PP_0202 CBS domain protein, Pseudomonas putida [Q88RD0]

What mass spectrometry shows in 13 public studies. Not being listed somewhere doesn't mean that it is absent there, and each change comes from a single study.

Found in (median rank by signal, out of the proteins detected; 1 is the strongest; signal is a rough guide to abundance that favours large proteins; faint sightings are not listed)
  cultured cells; no. 610 of 2000 (13 studies, middle half 460 to 930)

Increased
  Pseudomonas putida KT2440 engineered strain 2595; 24 h vs 8 h in deepwell plates: 1.6× (n=3)
  Pseudomonas putida KT2440 engineered strain 2595; 48 h vs 8 h in deepwell plates: 2.1× (n=3)
  Pseudomonas putida KT2440 engineered strain 2595; 48 h vs 8 h in tubes: 1.7× (n=3)
  Pseudomonas putida KT2440 CRISPRi strains engineered for isoprenol production; CRISPRi PP_0368+PP_0812+PP_0813+PP_0815 vs control strain: 1.7× (n=3)
  Pseudomonas putida KT2440 CRISPRi strains engineered for isoprenol production; CRISPRi PP_0813+PP_0814+PP_0815 vs control strain: 1.9× (n=3)

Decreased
  engineered Pseudomonas putida KT2440 strain 2162 cells; gacA deletion vs parent strain: 1.7× (n=4)
  engineered Pseudomonas putida KT2440 strain grown in M9 minimal medium; L-malate added to D-alanine vs D-alanine alone: 1.8× (n=3)
  Pseudomonas putida KT2440 strain HGL0500 cultured in M9 glucose medium; isoprenol vs no isoprenol: 1.7× (n=3)
  Pseudomonas putida KT2440 strain HGL0640 cultured in M9 glucose medium; isoprenol vs no isoprenol: 1.6× (n=3)
  Pseudomonas putida KT2440 CRISPRi strains engineered for isoprenol production; CRISPRi PP_0368+PP_0751+PP_4189 vs control strain: 1.9× (n=3)
  Pseudomonas putida KT2440 cells; 50 uM PQQ vs DMSO, start-phase culture: 1.6× (n=4)